Sgo1 (Shugoshin 1) in Mus musculus

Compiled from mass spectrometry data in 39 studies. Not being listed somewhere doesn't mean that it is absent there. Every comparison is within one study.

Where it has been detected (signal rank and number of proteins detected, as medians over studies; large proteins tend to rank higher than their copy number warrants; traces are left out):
  cortical GFP-negative cells | #610 of 4700 (1 study)
  retinal progenitor cells | #1300 of 4700 (1 study)
  intestinal organoids | #2400 of 4600 (1 study)
  Ba/F3 cells | #2900 of 5700 (1 study)
  E0771 cells | #3000 of 6000 (1 study)
  Th17 cells | #3200 of 6000 (1 study)
  CD8 T cells | #3500 of 7400 (2 studies, 2500 to 4600)
  Hepa 1-6 cells | #4000 of 7800 (1 study)
  embryonic stem cells | #3700 of 6100 (9 studies, middle half 3400 to 4200)
  pluripotent stem cells | #4200 of 7000 (1 study)
  Th2 cells | #4300 of 7200 (2 studies, 3600 to 5000)
  ML-1 cells | #4700 of 7000 (1 study)
  somites | #4800 of 7500 (1 study)
  cytotoxic T cells | #4600 of 6800 (2 studies, 4500 to 4700)
  T cells | #4600 of 6800 (2 studies, 4300 to 5000)
  anterior presomitic mesoderm | #5000 of 7500 (1 study)
  posterior presomitic mesoderm | #5000 of 7400 (1 study)
  B16-F10 cells | #5100 of 7400 (1 study)
  IMG microglial cells | #5600 of 8300 (1 study)

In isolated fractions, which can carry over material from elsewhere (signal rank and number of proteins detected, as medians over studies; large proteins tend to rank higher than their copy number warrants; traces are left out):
  embryonic stem cells, mitotic chromosomes | #500 of 3100 (1 study)
  embryonic stem cells, chromatin | #760 of 4200 (3 studies, 700 to 2100)
  early differentiated embryonic stem cells, chromatin | #850 of 4200 (1 study)
  epiblast stem cells, chromatin | #1100 of 4000 (1 study)
  pluripotent stem cells, chromatin | #1500 of 5600 (1 study)

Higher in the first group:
  anti-CD40 + IL-4 (40 h) vs naive, in B cells purified from lymph nodes of adult C57BL/6 mice: quantified only in CD40 + IL-4 (n=3)
  anti-IgM (40 h) vs naive, in B cells purified from lymph nodes of adult C57BL/6 mice: quantified only in IgM (n=3)
  anti-IgM + anti-CD40 + IL-4 (40 h) vs naive, in B cells purified from lymph nodes of adult C57BL/6 mice: quantified only in IgM + CD40 + IL-4 (n=3)
  anti-IgM + IL-4 (40 h) vs naive, in B cells purified from lymph nodes of adult C57BL/6 mice: quantified only in IgM + IL-4 (n=3)
  Acly shRNA knockdown vs control, in mouse C3H10T1/2 cells: 2x (n=3)
  S phase vs late G1 phase, in activated OT-1 CD8 T cells expanded in culture from mouse lymph nodes, fixed and sorted by cell cycle phase: 2.8x (n=3)
  G2 and M phase vs late G1 phase, in activated OT-1 CD8 T cells expanded in culture from mouse lymph nodes, fixed and sorted by cell cycle phase: 3.3x (n=3)
  CD3/CD28 stimulation for 48 h vs not stimulated, Foxk1 knockout, in CD8+ T cells from wild-type mice: quantified only in KO 48 h (n=4)
  differentiated enterocyte-like state (Wnt inhibition with IWP-2) vs crypt-like state (Wnt stimulation with CHIR99021), in mini-gut organoids grown from mouse Lgr5+ intestinal stem cells in Matrigel: 1.5x (n=3)
  differentiated (Wnt inhibition, IWP-2) vs crypt-like (Wnt stimulation, CHIR99021), in mini-gut organoids grown in Matrigel from mouse Lgr5+ intestinal stem cells: 1.8x (n=3)
  G2 and M phase vs G1 phase, in mouse NIH3T3 fibroblasts, fixed and sorted by cell cycle phase: quantified only in 3T3 G2M (n=4)
  hypoxia vs normoxia, wild type, in murine T cells: 1.9x (n=4)

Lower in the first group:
  TLR9 ligand added vs none, in wild-type B cells stimulated with anti-IgM and anti-CD40, in splenic CD23+ B cells from mice, purified and stimulated in vitro: 1.5x (n=4)
  TLR9 ligand added vs none, in Rock1 knockout B cells stimulated with anti-IgM and anti-CD40, in splenic CD23+ B cells from mice, purified and stimulated in vitro: 1.8x (n=4)
  adenine-induced chronic kidney disease vs control diet, both vehicle-treated, in tibial bone marrow of adult male C57BL/6JCrl mice: 1.7x (n=5)
  72 h of epiblast-like cell induction vs untreated, in mouse embryonic stem cells (E14TG2a) differentiated towards epiblast-like cells: 1.7x (n=4)
  CpG vs mock, in MutuDC dendritic cell line from mouse: 5.1x (n=3)

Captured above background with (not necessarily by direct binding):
  EdU pulse-chase (2 h) vs DMSO control with 2 h chase, in streptavidin pull-downs of EdU-labelled DNA-bound proteins from murine polyomavirus-infected C57 mouse embryonic fibroblasts: quantified only in Chase EdU (n=5)
  flow-sorted mitotic chromosomes vs mitotic lysate pellet, in mitotic lysate pellet of metaphase-arrested mouse E14Tg2a embryonic stem cells: 6x (n=3)
  H3K9me3-targeted ProtA-Turbo vs IgG-targeted control, in Suv39h wild-type cells, in streptavidin pull-downs after antibody-targeted ProtA-Turbo biotinylation in mouse embryonic stem cells: 9.9x (n=2)
  H3K9me3-targeted ProtA-Turbo vs IgG-targeted control, in Suv39h1/2 double knockout cells, in streptavidin pull-downs after antibody-targeted ProtA-Turbo biotinylation in mouse embryonic stem cells: 3.1x (n=3)

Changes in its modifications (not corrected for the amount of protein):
  S120 phosphorylation (Q9CXH7): JAK2 V617F vs wild-type JAK2, both untreated, in mouse Ba/F3 pro-B cells expressing JAK2: 1.7x higher (n=4)
  S120 phosphorylation (Q9CXH7): EPO vs untreated, wild-type JAK2, in mouse Ba/F3 pro-B cells expressing JAK2: 2.4x higher (n=4)
  S120 phosphorylation (Q9CXH7): ruxolitinib and EPO vs EPO alone, wild-type JAK2, in mouse Ba/F3 pro-B cells expressing JAK2: 2.4x lower (n=4)